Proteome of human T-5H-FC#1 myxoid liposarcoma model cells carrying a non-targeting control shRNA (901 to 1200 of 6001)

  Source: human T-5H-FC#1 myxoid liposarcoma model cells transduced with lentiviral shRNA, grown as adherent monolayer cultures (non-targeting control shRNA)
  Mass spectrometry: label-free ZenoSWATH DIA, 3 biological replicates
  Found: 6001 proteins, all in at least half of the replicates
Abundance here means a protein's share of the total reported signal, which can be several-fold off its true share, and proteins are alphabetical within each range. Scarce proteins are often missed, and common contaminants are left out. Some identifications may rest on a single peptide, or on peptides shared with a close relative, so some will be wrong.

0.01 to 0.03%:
  AAMP Angio-associated migratory cell protein [Q13685]
  ABCF1 ATP-binding cassette sub-family F member 1 [Q8NE71]
  ABHD10 Palmitoyl-protein thioesterase ABHD10, mitochondrial [Q9NUJ1]
  ACAA2 3-ketoacyl-CoA thiolase, mitochondrial [P42765]
  ACADVL Very long-chain specific acyl-CoA dehydrogenase, mitochondrial [P49748]
  ACOT7 Cytosolic acyl coenzyme A thioester hydrolase [O00154]
  ACSL3 Fatty acid CoA ligase Acsl3 [O95573]
  ACSL4 Long-chain-fatty-acid--CoA ligase 4 [O60488]
  ADRM1 Proteasomal ubiquitin receptor ADRM1 [Q16186]
  ADSS2 Adenylosuccinate synthetase isozyme 2 [P30520]
  AHSA1 Activator of 90 kDa heat shock protein ATPase homolog 1 [O95433]
  AIMP1 Aminoacyl tRNA synthase complex-interacting multifunctional protein 1 [Q12904]
  AKAP17A A-kinase anchor protein 17A [Q02040]
  ALCAM CD166 antigen [Q13740]
  ALDH18A1 Delta-1-pyrroline-5-carboxylate synthase [P54886]
  ALDOC Fructose-bisphosphate aldolase C [P09972]
  ANP32E Acidic leucine-rich nuclear phosphoprotein 32 family member E [Q9BTT0]
  AP2B1 AP-2 complex subunit beta [P63010]
  ARHGAP1 Rho GTPase-activating protein 1 [Q07960]
  ARL1 ADP-ribosylation factor-like protein 1 [P40616]
  ARL8B ADP-ribosylation factor-like protein 8B [Q9NVJ2]
  ARPC5L Actin-related protein 2/3 complex subunit 5-like protein [Q9BPX5]
  ATP2A2 Sarcoplasmic/endoplasmic reticulum calcium ATPase 2 [P16615]
  ATP5PB ATP synthase peripheral stalk subunit b, mitochondrial [P24539]
  ATP6V1E1 V-type proton ATPase subunit E 1 [P36543]
  BCLAF1 Bcl-2-associated transcription factor 1 [Q9NYF8]
  BLVRA Biliverdin reductase A [P53004]
  C11orf54 Ester hydrolase C11orf54 [Q9H0W9]
  C19orf53 Leydig cell tumor 10 kDa protein homolog [Q9UNZ5]
  CASP3 Caspase-3 [P42574]
  CASP6 Caspase-6 [P55212]
  CAST Calpastatin [P20810]
  CBFB Core-binding factor subunit beta [Q13951]
  CCDC33 Coiled-coil domain-containing protein 33 [Q8N5R6]
  CDC5L Cell division cycle 5-like protein [Q99459]
  CELF1 CUGBP Elav-like family member 1 [Q92879]
  CHMP1A Charged multivesicular body protein 1a [Q9HD42]
  CIAO1 Probable cytosolic iron-sulfur protein assembly protein CIAO1 [O76071]
  CISD2 CDGSH iron-sulfur domain-containing protein 2 [Q8N5K1]
  CLTB Clathrin light chain B [P09497]
  CNN1 Calponin-1 [P51911]
  CNP 2',3'-cyclic-nucleotide 3'-phosphodiesterase [P09543]
  COL1A1 Collagen alpha-1(I) chain [P02452]
  COMMD2 COMM domain-containing protein 2 [Q86X83]
  COPB1 Coatomer subunit beta [P53618]
  CORO1B Coronin-1B [Q9BR76]
  COX7A2 Cytochrome c oxidase subunit 7A2, mitochondrial [P14406]
  CPNE3 Copine-3 [O75131]
  CPOX Oxygen-dependent coproporphyrinogen-III oxidase, mitochondrial [P36551]
  CPPED1 Serine/threonine-protein phosphatase CPPED1 [Q9BRF8]
  CPSF7 Cleavage and polyadenylation specificity factor subunit 7 [Q8N684]
  CSTF2 Cleavage stimulation factor subunit 2 [P33240]
  CTNNA1 Catenin alpha-1 [P35221]
  CZIB CXXC motif containing zinc binding protein [Q9NWV4]
  DBN1 Drebrin [Q16643]
  DCTN3 Dynactin subunit 3 [O75935]
  DDX6 Probable ATP-dependent RNA helicase DDX6 [P26196]
  DECR1 2,4-dienoyl-CoA reductase [(3E)-enoyl-CoA-producing], mitochondrial [Q16698]
  DKC1 H/ACA ribonucleoprotein complex subunit DKC1 [O60832]
  DNAJB4 DnaJ homolog subfamily B member 4 [Q9UDY4]
  DNAJC3 DnaJ homolog subfamily C member 3 [Q13217]
  DNAJC7 DnaJ homolog subfamily C member 7 [Q99615]
  DNM1L Dynamin-1-like protein [O00429]
  DPP3 Dipeptidyl peptidase 3 [Q9NY33]
  DRAP1 Dr1-associated corepressor [Q14919]
  DRG1 Developmentally-regulated GTP-binding protein 1 [Q9Y295]
  DTYMK Thymidylate kinase [P23919]
  DUSP12 Dual specificity protein phosphatase 12 [Q9UNI6]
  DUSP3 Dual specificity protein phosphatase 3 [P51452]
  DYNLL2 Dynein light chain 2, cytoplasmic [Q96FJ2]
  ECI2 Enoyl-CoA delta isomerase 2 [O75521]
  EFHD2 EF-hand domain-containing protein D2 [Q96C19]
  EFTUD2 116 kDa U5 small nuclear ribonucleoprotein component [Q15029]
  EHD4 EH domain-containing protein 4 [Q9H223]
  EIF2A Eukaryotic translation initiation factor 2A [Q9BY44]
  EIF2S3 Eukaryotic translation initiation factor 2 subunit 3 [P41091]
  EIF3E Eukaryotic translation initiation factor 3 subunit E [P60228]
  EIF3H Eukaryotic translation initiation factor 3 subunit H [O15372]
  EIF3K Eukaryotic translation initiation factor 3 subunit K [Q9UBQ5]
  EIF3L Eukaryotic translation initiation factor 3 subunit L [Q9Y262]
  EIF3M Eukaryotic translation initiation factor 3 subunit M [Q7L2H7]
  EIF4EBP1 Eukaryotic translation initiation factor 4E-binding protein 1 [Q13541]
  EIF5B Eukaryotic translation initiation factor 5B [O60841]
  ELOC Elongin-C [Q15369]
  EMD Emerin [P50402]
  EMG1 Ribosomal RNA small subunit methyltransferase NEP1 [Q92979]
  ENO2 Gamma-enolase [P09104]
  ENSA Alpha-endosulfine [O43768]
  ERGIC1 Endoplasmic reticulum-Golgi intermediate compartment protein 1 [Q969X5]
  ERO1A ERO1-like protein alpha [Q96HE7]
  ETHE1 Persulfide dioxygenase ETHE1, mitochondrial [O95571]
  FAM50A Protein FAM50A [Q14320]
  FARSB Phenylalanine--tRNA ligase beta subunit [Q9NSD9]
  FHOD1 FH1/FH2 domain-containing protein 1 [Q9Y613]
  FKBP11 Peptidyl-prolyl cis-trans isomerase FKBP11 [Q9NYL4]
  FKBP8 Peptidyl-prolyl cis-trans isomerase FKBP8 [Q14318]
  FTL Ferritin light chain [P02792]
  FUBP3 Far upstream element-binding protein 3 [Q96I24]
  GDI1 Rab GDP dissociation inhibitor alpha [P31150]
  GFM1 Elongation factor G, mitochondrial [Q96RP9]
  GLOD4 Glyoxalase domain-containing protein 4 [Q9HC38]
  GMFB Glia maturation factor beta [P60983]
  GNAI2 Guanine nucleotide-binding protein G(i) subunit alpha-2 [P04899]
  GNAI3 Guanine nucleotide-binding protein G(i) subunit alpha-3 [P08754]
  GORASP2 Golgi reassembly-stacking protein 2 [Q9H8Y8]
  GPX8 Probable glutathione peroxidase 8 [Q8TED1]
  GRB2 Growth factor receptor-bound protein 2 [P62993]
  GRIPAP1 GRIP1-associated protein 1 [Q4V328]
  GRPEL1 GrpE protein homolog 1, mitochondrial [Q9HAV7]
  GRSF1 G-rich sequence factor 1 [Q12849]
  GRWD1 Glutamate-rich WD repeat-containing protein 1 [Q9BQ67]
  GSN Gelsolin [P06396]
  GSR Glutathione reductase, mitochondrial [P00390]
  H1-10 Histone H1.10 [Q92522]
  HADH Hydroxyacyl-coenzyme A dehydrogenase, mitochondrial [Q16836]
  HDGFL2 Hepatoma-derived growth factor-related protein 2 [Q7Z4V5]
  HK2 Hexokinase-2 [P52789]
  HMGA2 High mobility group protein HMGI-C [P52926]
  HMGCS1 Hydroxymethylglutaryl-CoA synthase, cytoplasmic [Q01581]
  HNRNPH3 Heterogeneous nuclear ribonucleoprotein H3 [P31942]
  HNRNPL Heterogeneous nuclear ribonucleoprotein L [P14866]
  HSBP1 Heat shock factor-binding protein 1 [O75506]
  HSPA4L Heat shock 70 kDa protein 4L [O95757]
  IARS1 Isoleucine--tRNA ligase, cytoplasmic [P41252]
  IFI16 Gamma-interferon-inducible protein 16 [Q16666]
  IFIT3 Interferon-induced protein with tetratricopeptide repeats 3 [O14879]
  IGF2BP1 Insulin-like growth factor 2 mRNA-binding protein 1 [Q9NZI8]
  IGF2BP3 Insulin-like growth factor 2 mRNA-binding protein 3 [O00425]
  IGFBP7 Insulin-like growth factor-binding protein 7 [Q16270]
  IPO5 Importin-5 [O00410]
  JPT1 Jupiter microtubule associated homolog 1 [Q9UK76]
  KIF23 Kinesin-like protein KIF23 [Q02241]
  KIFC1 Kinesin-like protein KIFC1 [Q9BW19]
  KPNA3 Importin subunit alpha-4 [O00505]
  LARP1 La-related protein 1 [Q6PKG0]
  LGALS3 Galectin-3 [P17931]
  LIMS1 LIM and senescent cell antigen-like-containing domain protein 1 [P48059]
  LMAN2 Vesicular integral-membrane protein VIP36 [Q12907]
  LRRC47 Leucine-rich repeat-containing protein 47 [Q8N1G4]
  LRRFIP1 Leucine-rich repeat flightless-interacting protein 1 [Q32MZ4]
  LSM4 U6 snRNA-associated Sm-like protein LSm4 [Q9Y4Z0]
  LYPLA2 Acyl-protein thioesterase 2 [O95372]
  M6PR Cation-dependent mannose-6-phosphate receptor [P20645]
  MAD2L1 Mitotic spindle assembly checkpoint protein MAD2A [Q13257]
  MAGED2 Melanoma-associated antigen D2 [Q9UNF1]
  MAPK15 Mitogen-activated protein kinase 15 [Q8TD08]
  MARS1 Methionine--tRNA ligase, cytoplasmic [P56192]
  MCFD2 Multiple coagulation factor deficiency protein 2 [Q8NI22]
  MCM4 DNA replication licensing factor MCM4 [P33991]
  MCM7 DNA replication licensing factor MCM7 [P33993]
  MIX23 Protein MIX23 [Q4VC31]
  MMP14 Matrix metalloproteinase-14 [P50281]
  MOXD1 DBH-like monooxygenase protein 1 [Q6UVY6]
  MSTO1 Protein misato homolog 1 [Q9BUK6]
  MYG1 MYG1 exonuclease [Q9HB07]
  MYO5B Unconventional myosin-Vb [Q9ULV0]
  NAA15 N-alpha-acetyltransferase 15, NatA auxiliary subunit [Q9BXJ9]
  NAPA Alpha-soluble NSF attachment protein [P54920]
  NCAPG Condensin complex subunit 3 [Q9BPX3]
  NCLN BOS complex subunit NCLN [Q969V3]
  NDUFAB1 Acyl carrier protein, mitochondrial [O14561]
  NDUFS1 NADH-ubiquinone oxidoreductase 75 kDa subunit, mitochondrial [P28331]
  NDUFS8 NADH dehydrogenase [ubiquinone] iron-sulfur protein 8, mitochondrial [O00217]
  NDUFV1 NADH dehydrogenase [ubiquinone] flavoprotein 1, mitochondrial [P49821]
  NDUFV2 NADH dehydrogenase [ubiquinone] flavoprotein 2, mitochondrial [P19404]
  NES Nestin [P48681]
  NIT2 Omega-amidase NIT2 [Q9NQR4]
  NOTCH2 Neurogenic locus notch homolog protein 2 [Q04721]
  NQO1 NAD(P)H dehydrogenase [quinone] 1 [P15559]
  NSF Vesicle-fusing ATPase [P46459]
  NUDCD1 NudC domain-containing protein 1 [Q96RS6]
  NUDT9 ADP-ribose pyrophosphatase, mitochondrial [Q9BW91]
  NUP50 Nuclear pore complex protein Nup50 [Q9UKX7]
  OASL 2'-5'-oligoadenylate synthase-like protein [Q15646]
  OCIAD1 OCIA domain-containing protein 1 [Q9NX40]
  P4HA2 Prolyl 4-hydroxylase subunit alpha-2 [O15460]
  PAK2 Serine/threonine-protein kinase PAK 2 [Q13177]
  PAPSS1 Bifunctional 3'-phosphoadenosine 5'-phosphosulfate synthase 1 [O43252]
  PARP1 Poly [ADP-ribose] polymerase 1 [P09874]
  PARVA Alpha-parvin [Q9NVD7]
  PBDC1 Protein PBDC1 [Q9BVG4]
  PDCD10 Programmed cell death protein 10 [Q9BUL8]
  PDHA1 Pyruvate dehydrogenase E1 component subunit alpha, somatic form, mitochondrial [P08559]
  PDHB Pyruvate dehydrogenase E1 component subunit beta, mitochondrial [P11177]
  PDLIM4 PDZ and LIM domain protein 4 [P50479]
  PDXK Pyridoxal kinase [O00764]
  PGM1 Phosphoglucomutase-1 [P36871]
  PGM2 Phosphopentomutase [Q96G03]
  PIN1 Peptidyl-prolyl cis-trans isomerase NIMA-interacting 1 [Q13526]
  PIN4 Peptidyl-prolyl cis-trans isomerase NIMA-interacting 4 [Q9Y237]
  PITRM1 Presequence protease, mitochondrial [Q5JRX3]
  PKHD1 Fibrocystin [P08F94]
  PKLR Pyruvate kinase PKLR [P30613]
  PLD3 5'-3' exonuclease PLD3 [Q8IV08]
  PLOD1 Procollagen-lysine,2-oxoglutarate 5-dioxygenase 1 [Q02809]
  PML Protein PML [P29590]
  PPA2 Inorganic pyrophosphatase 2, mitochondrial [Q9H2U2]
  PPP1CC Serine/threonine-protein phosphatase PP1-gamma catalytic subunit [P36873]
  PPP1R12A Protein phosphatase 1 regulatory subunit 12A [O14974]
  PPP3CA Protein phosphatase 3 catalytic subunit alpha [Q08209]
  PQBP1 Polyglutamine-binding protein 1 [O60828]
  PRKAR1A cAMP-dependent protein kinase type I-alpha regulatory subunit [P10644]
  PSMD7 26S proteasome non-ATPase regulatory subunit 7 [P51665]
  PTGR1 Prostaglandin reductase 1 [Q14914]
  PTPN1 Tyrosine-protein phosphatase non-receptor type 1 [P18031]
  QDPR Dihydropteridine reductase [P09417]
  QKI KH domain-containing RNA-binding protein QKI [Q96PU8]
  RAB10 Ras-related protein Rab-10 [P61026]
  RAB11B Ras-related protein Rab-11B [Q15907]
  RAB1B Ras-related protein Rab-1B [Q9H0U4]
  RAB21 Ras-related protein Rab-21 [Q9UL25]
  RAB6A Ras-related protein Rab-6A [P20340]
  RAC1 Ras-related C3 botulinum toxin substrate 1 [P63000]
  RALB Ras-related protein Ral-B [P11234]
  RALY RNA-binding protein Raly [Q9UKM9]
  RANBP3 Ran-binding protein 3 [Q9H6Z4]
  RBM3 RNA-binding protein 3 [P98179]
  RCC1 Regulator of chromosome condensation [P18754]
  RHEB GTP-binding protein Rheb [Q15382]
  RPS27L Ribosomal protein eS27-like [Q71UM5]
  RPUSD3 Mitochondrial mRNA pseudouridine synthase RPUSD3 [Q6P087]
  RRM1 Ribonucleoside-diphosphate reductase large subunit [P23921]
  S100A16 Protein S100-A16 [Q96FQ6]
  SAR1A Small COPII coat GTPase SAR1A [Q9NR31]
  SCARB2 Lysosome membrane protein 2 [Q14108]
  SDHB Succinate dehydrogenase [ubiquinone] iron-sulfur subunit, mitochondrial [P21912]
  SEC11A Signal peptidase complex catalytic subunit SEC11A [P67812]
  SEC23A Protein transport protein Sec23A [Q15436]
  SEPTIN10 Septin-10 [Q9P0V9]
  SEPTIN11 Septin-11 [Q9NVA2]
  SERPINE1 Plasminogen activator inhibitor 1 [P05121]
  SF3B1 Splicing factor 3B subunit 1 [O75533]
  SGTA Small glutamine-rich tetratricopeptide repeat-containing protein alpha [O43765]
  SH3BGRL Adapter SH3BGRL [O75368]
  SH3KBP1 SH3 domain-containing kinase-binding protein 1 [Q96B97]
  SHPRH E3 ubiquitin-protein ligase SHPRH [Q149N8]
  SLC1A5 Neutral amino acid transporter B(0) [Q15758]
  SLIRP SRA stem-loop-interacting RNA-binding protein, mitochondrial [Q9GZT3]
  SNRPA U1 small nuclear ribonucleoprotein A [P09012]
  SNRPA1 U2 small nuclear ribonucleoprotein A' [P09661]
  SNX12 Sorting nexin-12 [Q9UMY4]
  SPAG9 C-Jun-amino-terminal kinase-interacting protein 4 [O60271]
  SPCS1 Signal peptidase complex subunit 1 [Q9Y6A9]
  SPCS3 Signal peptidase complex subunit 3 [P61009]
  SPTBN1 Spectrin beta chain, non-erythrocytic 1 [Q01082]
  SPTLC1 Serine palmitoyltransferase 1 [O15269]
  SQSTM1 Sequestosome-1 [Q13501]
  SRPRA Signal recognition particle receptor subunit alpha [P08240]
  SRRM2 Serine/arginine repetitive matrix protein 2 [Q9UQ35]
  SRSF9 Serine/arginine-rich splicing factor 9 [Q13242]
  SSRP1 FACT complex subunit SSRP1 [Q08945]
  SUCLA2 Succinate--CoA ligase [ADP-forming] subunit beta, mitochondrial [Q9P2R7]
  SUCLG1 Succinate--CoA ligase [ADP/GDP-forming] subunit alpha, mitochondrial [P53597]
  SUCLG2 Succinate--CoA ligase [GDP-forming] subunit beta, mitochondrial [Q96I99]
  SUGT1 Protein SGT1 homolog [Q9Y2Z0]
  SUPT16H FACT complex subunit SPT16 [Q9Y5B9]
  SYAP1 Synapse-associated protein 1 [Q96A49]
  TAF15 TATA-binding protein-associated factor 2N [Q92804]
  TAX1BP3 Tax1-binding protein 3 [O14907]
  TCOF1 Treacle protein [Q13428]
  TERT Telomerase reverse transcriptase [O14746]
  TFRC Transferrin receptor protein 1 [P02786]
  THYN1 Thymocyte nuclear protein 1 [Q9P016]
  TIAL1 Nucleolysin TIAR [Q01085]
  TJP2 Tight junction protein 2 [Q9UDY2]
  TMA16 Translation machinery-associated protein 16 [Q96EY4]
  TMED10 Transmembrane emp24 domain-containing protein 10 [P49755]
  TMEM167A Protein kish-A [Q8TBQ9]
  TMEM33 Transmembrane protein 33 [P57088]
  TMEM43 Transmembrane protein 43 [Q9BTV4]
  TMX1 Thioredoxin-related transmembrane protein 1 [Q9H3N1]
  TOMM40 Mitochondrial import receptor subunit TOM40 homolog [O96008]
  TOMM5 Mitochondrial import receptor subunit TOM5 homolog [Q8N4H5]
  TRA2B Transformer-2 protein homolog beta [P62995]
  TRAPPC3 Trafficking protein particle complex subunit 3 [O43617]
  TRMT112 Multifunctional methyltransferase subunit TRM112-like protein [Q9UI30]
  TSN Translin [Q15631]
  TTC1 Tetratricopeptide repeat protein 1 [Q99614]
  TXLNA Alpha-taxilin [P40222]
  TXNDC9 Thioredoxin domain-containing protein 9 [O14530]
  UBA2 SUMO-activating enzyme subunit 2 [Q9UBT2]
  UBA3 NEDD8-activating enzyme E1 catalytic subunit [Q8TBC4]
  UBE2Z Ubiquitin-conjugating enzyme E2 Z [Q9H832]
  UBL5 Ubiquitin-like protein 5 [Q9BZL1]
  UBR4 E3 ubiquitin-protein ligase UBR4 [Q5T4S7]
  UFD1 Ubiquitin recognition factor in ER-associated degradation protein 1 [Q92890]
  UGP2 UTP--glucose-1-phosphate uridylyltransferase [Q16851]
  UPF1 Regulator of nonsense transcripts 1 [Q92900]
  UQCRC2 Cytochrome b-c1 complex subunit 2, mitochondrial [P22695]
  UQCRH Cytochrome b-c1 complex subunit 6, mitochondrial [P07919]
  VARS1 Valine--tRNA ligase [P26640]
  VDAC3 Non-selective voltage-gated ion channel VDAC3 [Q9Y277]
  WARS1 Tryptophan--tRNA ligase, cytoplasmic [P23381]
  WBP11 WW domain-binding protein 11 [Q9Y2W2]
  XRCC1 DNA repair protein XRCC1 [P18887]
  XRN2 5'-3' exoribonuclease 2 [Q9H0D6]
  YAP1 Transcriptional coactivator YAP1 [P46937]
  YARS1 Tyrosine--tRNA ligase, cytoplasmic [P54577]
  YRDC Threonylcarbamoyl-AMP synthase [Q86U90]
  ZNF207 BUB3-interacting and GLEBS motif-containing protein ZNF207 [O43670]